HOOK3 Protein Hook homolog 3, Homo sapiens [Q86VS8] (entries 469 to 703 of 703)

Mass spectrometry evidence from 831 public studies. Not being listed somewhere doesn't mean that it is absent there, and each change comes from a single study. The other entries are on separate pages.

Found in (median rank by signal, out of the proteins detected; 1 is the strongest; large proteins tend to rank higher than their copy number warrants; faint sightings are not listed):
lung tumor — no. 3500 of 6600 (3 studies, 1400 to 3900)
NIH:OVCAR-3 cells — no. 3100 of 4900 (1 study)
SET-2 cells — no. 3400 of 5900 (1 study)
KM12 cells — no. 3300 of 5500 (2 studies, 1800 to 4700)
DAOY cells — no. 3400 of 5900 (2 studies, 3300 to 3500)
cervical squamous cell carcinoma cells — no. 3500 of 6300 (1 study)
IGROV1 cells — no. 3200 of 5200 (1 study)
exocrine pancreas parenchyma — no. 3400 of 5900 (1 study)
breast — no. 3600 of 6600 (2 studies, 3000 to 4200)
iPSC-derived midbrain progenitor cells — no. 3600 of 6700 (1 study)
PNT1A cells — no. 3300 of 5300 (1 study)
skin organoid epidermis — no. 3800 of 7100 (1 study)
ovarian tumor — no. 3800 of 7300 (3 studies, 3600 to 4400)
AsPC-1 cells — no. 3700 of 6700 (1 study)
pancreatic stroma — no. 3300 of 5300 (1 study)
MCF10A cells — no. 3700 of 6800 (4 studies, 2300 to 4000)
PANC-1 cells — no. 3800 of 7200 (4 studies, 3100 to 5200)
KM12L4a cells — no. 3400 of 5600 (1 study)
A549-ACE2 cells — no. 3400 of 5700 (3 studies, 610 to 3500)
AGS cells — no. 3300 of 5300 (3 studies, 2600 to 3400)
Ewing sarcoma xenograft tumors (Homo sapiens with Mus musculus) — no. 3400 of 5600 (1 study)
pancreatic islets — no. 3500 of 5800 (2 studies, 2700 to 4300)
OVSAHO cells — no. 3200 of 5000 (1 study)
A549-ACE2 cells (Homo sapiens with Severe acute respiratory syndrome-related coronavirus) — no. 3500 of 5700 (1 study)
trophectoderm-like cells — no. 4300 of 8600 (1 study)
ML-2 cells — no. 3500 of 5800 (1 study)
HCT116 cells — no. 3800 of 6700 (15 studies, middle half 3100 to 3900)
liver metastasis — no. 3900 of 7000 (1 study)
KURAMOCHI cells — no. 3300 of 5100 (1 study)
H460 cells — no. 3800 of 6500 (1 study)
myocardium — no. 3600 of 6000 (1 study)
hESC-derived organoids — no. 4000 of 7200 (1 study)
SW620 cells — no. 4200 of 7900 (1 study)
HEL92.1.7 cells — no. 3600 of 5800 (1 study)
cultured breast cell line — no. 4000 of 6900 (1 study)
colon goblet cells — no. 3900 of 6800 (1 study)
T-REx-293 cells — no. 4000 of 7100 (2 studies, 3400 to 4600)
colon cancer cells — no. 3800 of 6100 (1 study)
H4 cells — no. 3400 of 5100 (1 study)
pelvis — no. 3600 of 5400 (1 study)
Ewing sarcoma cells — no. 4100 of 7300 (1 study)
Capan-2 cells — no. 3400 of 4900 (1 study)
prostate cancer cells — no. 4400 of 8400 (2 studies, 3300 to 5500)
Calu-3 cells — no. 4200 of 7400 (2 studies, 4000 to 4400)
HT-29 cells — no. 4300 of 7500 (3 studies, 3400 to 5500)
iPSC-derived cardiomyocytes — no. 3900 of 6400 (4 studies, 1900 to 5700)
MEG-01 cells — no. 4200 of 7300 (2 studies, 3800 to 4600)
KM12SM cells — no. 4100 of 6700 (1 study)
pelvis bone marrow — no. 3700 of 5500 (1 study)
transplanted colon organoids — no. 4100 of 6700 (1 study)
skin tumor — no. 4000 of 6500 (1 study)
SW480 cells — no. 4300 of 7400 (6 studies, 3300 to 4700)
pancreas — no. 4000 of 6300 (2 studies, 4000 to 4100)
VCaP cells — no. 4300 of 7100 (1 study)
LNCaP cells — no. 4100 of 6300 (5 studies, 2300 to 4600)
colorectal tumor — no. 5200 of 10000 (1 study)
stem cell-derived cerebral organoids — no. 3900 of 5600 (1 study)
iPSC-derived cardiac cells — no. 4300 of 6800 (1 study)
NCI-H2030 cells — no. 4100 of 6200 (1 study)
N/TERT-1 keratinocytes — no. 4400 of 6900 (1 study)
TT cells — no. 4700 of 8100 (1 study)
induced pluripotent stem cells — no. 4700 of 8000 (7 studies, 2100 to 6100)
JHOC-5 cells — no. 4400 of 6900 (2 studies, 3300 to 5400)
proximal tubular epithelial cells — no. 4300 of 6400 (1 study)
colon organoids — no. 4500 of 6800 (1 study)
exocrine pancreas — no. 4500 of 6700 (1 study)
enteroids — no. 4300 of 6300 (1 study)
sperm — no. 4500 of 6800 (2 studies, 3100 to 5900)
cardiac organoids — no. 4500 of 6600 (1 study)
BE(2)-C cells — no. 4800 of 7400 (1 study)
Merkel cell carcinoma xenograft tumor (Homo sapiens with Mus musculus) — no. 5900 of 11000 (1 study)
gastric cancer cell lines — no. 5100 of 7500 (1 study)
D283 Med cells — no. 6600 of 9600 (1 study)

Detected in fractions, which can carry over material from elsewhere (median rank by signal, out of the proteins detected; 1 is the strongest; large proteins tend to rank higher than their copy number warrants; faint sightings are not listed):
apoptotic bodies, extracellular vesicles — no. 460 of 2200 (1 study)
fibroblasts, cytosol (Homo sapiens with Murine respirovirus) — no. 770 of 5900 (1 study)
fibroblasts, cytosol — no. 820 of 6100 (1 study)
ARPE-19 cells, extracellular vesicles — no. 480 of 1700 (1 study)
fibroblasts, organelles (Homo sapiens with Murine respirovirus) — no. 1300 of 6700 (1 study)
fibroblasts, organelles — no. 1400 of 6700 (1 study)
IMR-90 cells, insoluble fraction — no. 1500 of 7300 (1 study)
Huh7 cells, cytoplasm — no. 1400 of 5700 (1 study)
BLaER1 cells, chromatin — no. 1400 of 4800 (1 study)
naive pluripotent stem cells, chromatin — no. 1600 of 5600 (1 study)

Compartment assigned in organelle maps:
cytoplasm — MRC-5 cells, fibroblasts
nucleus (UniProt gives cytoplasm and cytoskeleton) — U2OS cells, Flp-In 293 cells, CFBE41o- cells

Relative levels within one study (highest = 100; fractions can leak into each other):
BT-549 cells 100, HCC1954 cells 86, HCC1569 cells 79, HCC1937 cells 69, down to LCC2 cells 31
HCC38 cells 100, T47D cells 80, SUM149PT cells 78, BT-20 cells 75, down to MCF7 cells 40
SUM185PE cells 100, HCC1937 cells 71, BT-549 cells 66, MDA-MB-231 cells 46, down to HCC2157 cells 30
hepatic stellate cells 100, liver sinusoidal endothelial cells 98, Kupffer cells 59, hepatocytes 15
foreskin fibroblasts 100, embryoid bodies 40, induced pluripotent stem cells 20
RKO cells 100, induced pluripotent stem cells 39, HT-29 cells 27
foreskin fibroblasts 100, embryoid bodies 54, embryonic stem cells 37
foreskin fibroblasts 100, embryoid bodies 69, embryonic stem cells 39
RS4;11 cells 100, EOL-1 cells 78, OCI-AML3 cells 78, KG-1a cells 77, down to HEL92.1.7 cells 25
SK-MEL-1 cells 100, G-361 cells 84, SH-4 cells 66, A375 cells 59, down to SK-MEL-3 cells 38
MOLT-3 cells 100, TALL-104 cells 99, HPB-ALL cells 97, COG-LL-319h cells 89, down to SEM cells 14
COR-L24 cells 100, SU.86.86 cells 84, KYSE-270 cells 76, TT cells 46
iPSC-derived endothelial cells 100, HUVEC 68, induced pluripotent stem cells 8
Jurkat cells 100, SK-N-AS cells 97, HEK293T cells 64, CAL-33 cells 49
RPE1 cells 100, U2OS cells 45, HEK293T cells 39, HCT116 cells 24
SNU-387 cells 100, PH5CH hepatocytes 89, Huh7 cells 65, HLE cells 61, down to Hep3B cells 23
SK-MEL-147 cells 100, SK-MEL-2 cells 93, LPS141 cells 86, NCI-H1975 cells 85, down to MCF7 cells 30
MIA PaCa-2 cells 100, SW1990 cells 87, PANC-1 cells 34, AsPC-1 cells 27, down to Panc 10.05 cells 4
SNU-387 cells 100, PH5CH-LTm cells 96, PH5CM-LTb1 cells 94, PH5CH cells 89, down to Hep3B cells 23
SK-OV-3 cells 100, ES-2 cells 49, A2780 cells 46, CaOV3 cells 35, down to KURAMOCHI cells 28
fractions of neural stem cells: cytosol 100, whole 92, nucleus 29

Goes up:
dBET6-resistant vs parental [human A1847 ovarian cancer cells]: 1.6-fold (n=4)
thalidomide-degrader-resistant vs parental [human A1847 ovarian cancer cells]: 1.6-fold (n=4)
BT-549 triple-negative breast cancer cells vs non-tumorigenic MCF-10A cells [human BT-549 breast cancer cells vs human MCF-10A breast epithelial cells]: 7-fold (n=9)
SARS-CoV-2 infection (24 h) vs mock [human Calu-3 cells]: 1.6-fold (n=3)
day 43 vs day 0 of differentiation [human cerebral organoids derived from stem cells]: 1.5-fold (n=4)
day 70 vs day 0 of differentiation [human cerebral organoids derived from stem cells]: 1.6-fold (n=4)
day 120 vs day 0 of differentiation [human cerebral organoids derived from stem cells]: 1.6-fold (n=4)
inflamed Crohn's disease vs non-IBD control [colon mucosa from surgical resections of humans]: 1.5-fold (n=8)
colorectal cancer vs adenoma [colorectal carcinoma tissue vs colorectal adenoma tissue]: 1.8-fold (n=30)
cortical organoids (IDMA medium) vs undifferentiated iPSCs [10-week cortical organoids differentiated from human induced pluripotent stem cells vs human induced pluripotent stem cells (UCLiOO017-A-1 line)]: 5-fold (n=3)
cortical organoids (BrainPhys medium) vs undifferentiated iPSCs [10-week cortical organoids differentiated from human induced pluripotent stem cells vs human induced pluripotent stem cells (UCLiOO017-A-1 line)]: 3.5-fold (n=3)
embryoid bodies vs iPSCs [embryoid bodies differentiated from human hi12 iPSCs vs human hi12 induced pluripotent stem cells]: 2-fold (n=3)
embryoid body differentiation vs undifferentiated stem cells [embryoid bodies differentiated from human H9 embryonic stem cells vs human H9 embryonic stem cells]: 1.4-fold (n=3)
embryoid body differentiation vs undifferentiated stem cells [embryoid bodies differentiated from human HS980 embryonic stem cells vs human HS980 embryonic stem cells]: 1.7-fold (n=3)
Barrett's esophagus vs normal esophagus [esophageal biopsies from humans]: 2.8-fold (n=5)
gefitinib-resistant HCC827/GR vs parental HCC827 [human HCC827 lung adenocarcinoma cells]: 5.2-fold (n=3)
Barth syndrome vs non-failing donors [left ventricular heart tissue of humans]: 1.6-fold (n=13)
MRPS27 knockout vs wild type [human HEK293 cells]: 1.9-fold (n=4)
induced hepatocytes vs iPSCs, both control [induced hepatocytes differentiated from human iPSCs in culture vs human induced pluripotent stem cells]: 8.1-fold (n=5)
Ngn2-induced neurons (18 days) vs hiPSCs [human hiPSC-derived Ngn2-induced neurons vs human hiPSCs]: 7.9-fold (n=2)
differentiation time point 10 vs time point 1 [human iPSC-derived NGN2-induced glutamatergic neurons]: 3.9-fold (n=2)
day 1 vs day 0 of neuronal differentiation [H9 human embryonic stem cells differentiating into induced neurons by NGN2 induction]: 1.5-fold (n=2)
day 2 vs day 0 of neuronal differentiation [H9 human embryonic stem cells differentiating into induced neurons by NGN2 induction]: 2.1-fold (n=2)
day 4 vs day 0 of neuronal differentiation [H9 human embryonic stem cells differentiating into induced neurons by NGN2 induction]: 2.7-fold (n=2)
day 6 vs day 0 of neuronal differentiation [H9 human embryonic stem cells differentiating into induced neurons by NGN2 induction]: 3-fold (n=2); this study has 3 more such comparisons
9 days of differentiation vs undifferentiated iPSCs [human iPSC-derived NGN2-induced glial-free excitatory neurons (igNeurons) differentiated from iPSCs]: 11-fold (n=3)
day 40 neurons vs undifferentiated iPSCs [human iPSC-derived NGN2-induced glial-free excitatory neurons (igNeurons) differentiated from iPSCs]: 12-fold (n=3)
day 7 of neuronal induction vs undifferentiated iPSCs [human iPSC-derived cells carrying doxycycline-inducible NGN2, cultured feeder-free]: 3.8-fold (n=3)
day 14 of neuronal induction vs undifferentiated iPSCs [human iPSC-derived cells carrying doxycycline-inducible NGN2, cultured feeder-free]: 3.1-fold (n=3)
day 60 vs day 5 of maturation, cTnC D65A mutant [human iPSC-derived cardiomyocytes]: 3.5-fold (n=3)
iPSC-derived endothelial cells (day 21) vs undifferentiated iPSCs [human iPSC-derived endothelial cells vs human induced pluripotent stem cells]: 11-fold (n=3)
day 17 of differentiation vs day 0 [human induced pluripotent stem cells differentiated into keratinocytes in culture]: 3.3-fold (n=5)
day 3 of neuronal differentiation vs undifferentiated iPSCs [human KOLF2.1J iPSCs differentiated into neurons in culture]: 2.2-fold (n=5)
day 7 of neuronal differentiation vs undifferentiated iPSCs [human KOLF2.1J iPSCs differentiated into neurons in culture]: 2.9-fold (n=5)
day 10 of neuronal differentiation vs undifferentiated iPSCs [human KOLF2.1J iPSCs differentiated into neurons in culture]: 4.7-fold (n=5)
day 14 of neuronal differentiation vs undifferentiated iPSCs [human KOLF2.1J iPSCs differentiated into neurons in culture]: 4.3-fold (n=5); this study has 2 more such comparisons
day 1 vs day 0 of doxycycline-induced NGN3 differentiation [human NGN3-inducible iPSC-derived neurons (NGN3m line) differentiated in culture]: 1.6-fold (n=3)
day 3 vs day 0 of doxycycline-induced NGN3 differentiation [human NGN3-inducible iPSC-derived neurons (NGN3m line) differentiated in culture]: 2.8-fold (n=3)
day 5 vs day 0 of doxycycline-induced NGN3 differentiation [human NGN3-inducible iPSC-derived neurons (NGN3m line) differentiated in culture]: 2.2-fold (n=3)
HSV-1 (MOI 1, 5 days) vs mock infection [human iPSC-derived (KOLF2.1J) neurons differentiated for 21 days]: 1.6-fold (n=3)
day 4 of differentiation vs day 0 iPSCs [human Ff-I01 iPSCs differentiated into hepatocyte-like cells in 2D culture]: 2.8-fold (n=2)
day 7 of differentiation vs day 0 iPSCs [human Ff-I01 iPSCs differentiated into hepatocyte-like cells in 2D culture]: 1.9-fold (n=3)
day 9 of differentiation vs day 0 iPSCs [human Ff-I01 iPSCs differentiated into hepatocyte-like cells in 2D culture]: 2.5-fold (n=3)
day 11 of differentiation vs day 0 iPSCs [human Ff-I01 iPSCs differentiated into hepatocyte-like cells in 2D culture]: 5.1-fold (n=3); this study has 3 more such comparisons
hepatocellular carcinoma tumor vs adjacent non-tumor tissue [liver tissue from patients with hepatocellular carcinoma]: 1.5-fold (n=124)
large cell neuroendocrine carcinoma vs adenocarcinoma [early-stage non-small cell lung cancer tumours]: 1.6-fold (n=10)
TGF-β1 (10 days) vs untreated [human MCF10A cells]: 2-fold (n=2)
long-term estrogen-deprived (LTED) vs parental, both serum-starved and unstimulated [human MCF7 breast cancer cells]: 1.7-fold (n=3)
tamoxifen-resistant (TAMR) vs parental, both serum-starved and unstimulated [human MCF7 breast cancer cells]: 1.9-fold (n=3)
long-term estrogen-deprived (LTED) cells in their own estrogen-free medium vs parental cells in normal medium [human MCF7 breast cancer cells]: 1.7-fold (n=3)
tamoxifen-resistant (TAMR) cells with 4-hydroxytamoxifen vs parental cells in normal medium [human MCF7 breast cancer cells]: 1.8-fold (n=3)
PLXNB2 siRNA knockdown vs control siRNA, both as clusters [human MDA-MB-231 breast cancer cells]: 1.9-fold (n=3)
MDA-MB-231 triple-negative breast cancer cells vs non-tumorigenic MCF-10A cells [human MDA-MB-231 breast cancer cells vs human MCF-10A breast epithelial cells]: 2.3-fold (n=9)
SARS-CoV-2 infection (72 h) vs mock infection [primary human nasal epithelial cells differentiated at air-liquid interface]: 14-fold (n=6)
RMC-7977 (168 h) vs DMSO [human PANC-1 pancreatic cancer cells]: 1.5-fold (n=3)
PC3 prostate cancer cells vs benign RWPE-1 cells, both in MEM [human PC3 prostate cancer cells vs human RWPE-1 benign prostate epithelial cells]: 1.6-fold (n=3)
4 days vs 0 min of differentiation [human pluripotent stem cells differentiating into cerebral organoids]: 1.5-fold (n=4)
8 days vs 0 min of differentiation [human pluripotent stem cells differentiating into cerebral organoids]: 1.7-fold (n=4)

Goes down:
leukocyte adhesion deficiency vs healthy [purified blood neutrophil granulocytes from humans]: 2.5-fold (n=3)
adipogenic differentiation (14 days) vs undifferentiated [human bone marrow-derived mesenchymal stromal cells expanded in culture]: 2.7-fold (n=5)
STBD1 siRNA knockdown vs control siRNA [human clear cell renal cell carcinoma (ccRCC) cell line cells]: 1.5-fold (n=3)
30 days of differentiation vs undifferentiated stem cells [human neocortex-derived neuroepithelial stem cell cultures]: 2.5-fold (n=3)
60 days of differentiation vs undifferentiated stem cells [human neocortex-derived neuroepithelial stem cell cultures]: 3.9-fold (n=3)
90 days of differentiation vs undifferentiated stem cells [human neocortex-derived neuroepithelial stem cell cultures]: 1.9-fold (n=3)
120 days of differentiation vs undifferentiated stem cells [human neocortex-derived neuroepithelial stem cell cultures]: 2.5-fold (n=2)
rosiglitazone vs solvent control [adipocytes differentiated in culture from stromal vascular fraction cells of human subcutaneous adipose tissue]: 1.5-fold (n=7)
AAV5 triple transfection (72 h) vs mock transfection [human FreeStyle 293-F (HEK293) suspension cells]: 1.6-fold (n=3)
E326K GCase overexpression vs empty vector [human Flp-In T-REx HEK293 cells inducibly expressing V5-FLAG-tagged GCase or empty vector]: 1.4-fold (n=2)
cPDS vs untreated [human HEK293T cells]: 1.6-fold (n=5)
HNF4A DNA-binding domain deletion vs wild type, at day 9 [hepatic progenitor cells (day 9 of differentiation) derived from human embryonic stem cells]: 1.9-fold (n=4)
HNF4A DNA-binding domain deletion vs wild type, at day 16 [immature hepatocytes (day 16 of differentiation) derived from human embryonic stem cells]: 1.5-fold (n=4)
HCMV infection (72 h) vs mock, in wild-type cells [human HFF-1 foreskin fibroblasts]: 1.6-fold (n=4)
iPSC 201B7 vs parental dermal fibroblasts [human induced pluripotent stem cells 201B7 vs human dermal fibroblasts HDF1388 in culture]: 5.7-fold (n=3)
chronic BRAF-inhibitor resistant vs parental, both DMSO-treated [human K029A melanoma cells]: 1.4-fold (n=3)
differentiation day 1 (24 h) vs proliferating myoblasts (day -1) [immortalized human KM155C25 skeletal muscle satellite cells]: 1.3-fold (n=3)
differentiation day 2 (48 h) vs proliferating myoblasts (day -1) [immortalized human KM155C25 skeletal muscle satellite cells]: 1.3-fold (n=3)
squamous cell carcinoma vs adenocarcinoma [early-stage non-small cell lung cancer tumours]: 1.4-fold (n=32)
100 nM crenolanib vs DMSO control [extracellular vesicles secreted by human MOLM-14 acute myeloid leukemia cells]: 1.3-fold (n=3)
day 59 duct-like organoids vs day 13 pancreatic progenitors [pancreatic cells differentiated in vitro from human embryonic stem cell line HUES8]: 1.3-fold (n=3)
500 nM brequinar (7 days) vs DMSO [human PaTu-8902 pancreatic cancer cells]: 1.3-fold (n=3)
day 18 vs day 0 of neuronal induction, 3D culture [human ReNcell neural stem cells differentiated into neurons]: 1.4-fold (n=2)
MVA infection (12 h) vs mock-infected (12 h) [PMA-differentiated human THP-1 macrophages]: 1.3-fold (n=2)
MVA infection with cytosine arabinoside (12 h) vs mock-infected (12 h) [PMA-differentiated human THP-1 macrophages]: 1.3-fold (n=2)

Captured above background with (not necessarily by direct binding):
heparin pull-down vs biotin alone [pull-downs with NeutrAvidin beads from lysates of human bone marrow stromal cells]: quantified only in heparin (n=5)
HSP27 immunoprecipitation vs beads-only control [anti-HSP27 immunoprecipitations from human DU145 prostate cancer cells]: 12-fold (n=3)
wild-type Sec61b pull-down vs control pull-down [Sec61b pull-downs from human HEK293 cells]: 6.3-fold (n=2)
wild-type Sec61b pull-down with ER stress-inducing drug vs control pull-down [Sec61b pull-downs from human HEK293 cells]: 6.5-fold (n=2)
L444P GCase pull-down vs empty vector control [anti-FLAG pull-downs from human Flp-In T-REx HEK293 cells inducibly expressing V5-FLAG-tagged GCase or empty vector]: 3.5-fold (n=2)
GFP-TRIB2 pull-down vs GFP alone [anti-GFP pull-downs from human HEK293T cells transiently expressing GFP-fusion proteins]: 3.1-fold (n=3)
APEX2-HspB2 with equimolar HspB3 vs APEX2-NLS control [streptavidin pull-downs of biotinylated proteins from human HEK293T cells]: 6.1-fold (n=2)
IFNAR1-TurboID vs Lyn11-GFP-TurboID, both with IFN-α2 for 20 min [streptavidin pull-downs of biotinylated proteins from human MRC-5/hTERT lung fibroblasts expressing TurboID fusions]: quantified only in IFNAR1 20 min (n=3)
IFNAR1-TurboID vs Lyn11-GFP-TurboID, both with IFN-α2 for 60 min [streptavidin pull-downs of biotinylated proteins from human MRC-5/hTERT lung fibroblasts expressing TurboID fusions]: quantified only in IFNAR1 60 min (n=3)

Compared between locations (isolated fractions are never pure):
anion exchange late peak vs early peak [guanidine-HCl extracts of thoracic aortic aneurysm tissue from patients]: 2.8-fold lower (n=3)
anion exchange late peak vs protein extract [guanidine-HCl extracts of thoracic aortic aneurysm tissue from patients]: 7.8-fold higher (n=4)
cancer-associated fibroblasts vs cancer cell lines [Homo sapiens]: 2.1-fold higher (n=3)
nucleus vs cytosol, resting cells [Homo sapiens CD4+ T cells]: 4.1-fold lower (n=3)
membrane/organelle fraction vs cytosol, resting cells [Homo sapiens CD4+ T cells]: 2.5-fold lower (n=3)
epithelium overlying fibroblastic foci vs IPF alveoli [laser-capture microdissected formalin-fixed lung tissue from humans]: 4-fold higher (n=11)
fibroblasts vs iPSCs [Homo sapiens]: 5.1-fold higher (n=3)
foreskin fibroblasts vs H9 embryonic stem cells [Homo sapiens]: 2.6-fold higher (n=3)
foreskin fibroblasts vs HS980 embryonic stem cells [Homo sapiens]: 2.5-fold higher (n=3)
nuclear vs cytoplasmic fraction, mock-infected [Homo sapiens foreskin fibroblasts]: 2.1-fold lower (n=3)
nuclear fraction vs cytoplasmic fraction [Homo sapiens HEK293F cells]: 2.1-fold lower (n=4)
microsomes vs cell lysate [human HEK293T cells expressing cleavable epitope-tagged REEP5]: 1.3-fold lower (n=3)
microsomes vs cell lysate [human HEK293T cells expressing cleavable epitope-tagged SEC61b]: 1.4-fold lower (n=3)
hepatic stellate cells vs hepatocytes [Homo sapiens]: 7-fold higher (n=3)
HepG2 cells vs PH5CH hepatocytes [Homo sapiens]: 2.9-fold lower (n=3)
HT-29 cells vs iPSCs [Homo sapiens]: 1.4-fold lower (n=3)
HUVECs vs iPSCs [Homo sapiens]: 7.3-fold higher (n=3)
hiPS cells vs HEK293 cells, both carrying inducible KRAB-dCas9 [Homo sapiens]: 4.2-fold lower (n=3)
30,000 g pellet vs 10,000 g pellet [extracellular vesicles from conditioned medium of human Jurkat cells]: 1.7-fold lower (n=3)
100,000 g pellet vs 10,000 g pellet [extracellular vesicles from conditioned medium of human Jurkat cells]: 2.1-fold lower (n=3)
liver sinusoidal endothelial cells vs hepatocytes [Homo sapiens]: 6.7-fold higher (n=3)
low-density vs normal-density neutrophils, both from G-CSF-treated donors [Homo sapiens]: 2.6-fold lower (n=6)
nucleus vs whole cell input [human neural stem cells]: 3-fold lower (n=4)
nucleus vs cytosol [human neural stem cells]: 3.5-fold lower (n=4)
hSYN1::dTomato+ neurons vs SOX2::EGFP+ progenitors at day 40 [Homo sapiens]: 1.5-fold higher (n=3)
PC3 vs 22RV1 cells, both vehicle controls in full medium [Homo sapiens]: 9-fold higher (n=2)
RKO cells vs iPSCs [Homo sapiens]: 2.5-fold higher (n=3)

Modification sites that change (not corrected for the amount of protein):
S238 phosphorylation (Q86VS8): DYRK1A(WT)-SFB overexpression vs parental [human RPE-1 retinal pigment epithelial cells]: 1.4-fold lower (n=4)
S238 phosphorylation (Q86VS8): kinase-dead DYRK1A(K188R)-SFB vs wild-type DYRK1A-SFB overexpression [human RPE-1 retinal pigment epithelial cells]: 1.4-fold higher (n=4)
S238 phosphorylation (Q86VS8): 8 days vs 0 min of differentiation [human pluripotent stem cells differentiating into cerebral organoids]: 1.4-fold higher (n=4)
S6 phosphorylation (Q86VS8): 10% serum (10 min) vs untreated [human cardiac myocytes (HCM) in culture]: 4.7-fold higher (n=4)
S687 phosphorylation (Q86VS8): 10% serum (10 min) vs untreated [human cardiac myocytes (HCM) in culture]: 6.8-fold higher (n=4)
S707 phosphorylation (Q86VS8): CRP-XL (10 µg/ml, 5 min) vs resting [washed blood platelets from healthy adult volunteers]: 7.3-fold higher (n=5)
S707 phosphorylation (Q86VS8): 10% serum (10 min) vs untreated [human cardiac myocytes (HCM) in culture]: 2.3-fold higher (n=4)
S707 phosphorylation (Q86VS8): 10% serum (10 min) vs untreated [human ML-1 cells]: 1.6-fold higher (n=4)
S707 phosphorylation (Q86VS8): LB-100 (4 µM, 12 h) vs untreated [human SW-480 colorectal adenocarcinoma cells]: 3.4-fold higher (n=4)
S707 phosphorylation (Q86VS8): 10 µM ALGERNON (72 h) vs untreated [human U251 glioblastoma cells]: 1.8-fold higher (n=4)